## Arabidopsis thaliana PRA1E, PRA1 family protein E

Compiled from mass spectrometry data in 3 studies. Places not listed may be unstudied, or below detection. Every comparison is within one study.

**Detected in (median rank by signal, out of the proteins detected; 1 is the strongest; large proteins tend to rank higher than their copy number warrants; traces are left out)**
- root; rank 4700 of 7800 (2 studies, 4600 to 4800)

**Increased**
- nitrogen starvation vs control with nitrogen — Arabidopsis thaliana Col-0 plants — 2.1× (n=4)

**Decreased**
- carbon starvation vs control with carbon, in atg8 nine-gene mutant — Arabidopsis thaliana plants — 1.6× (n=4)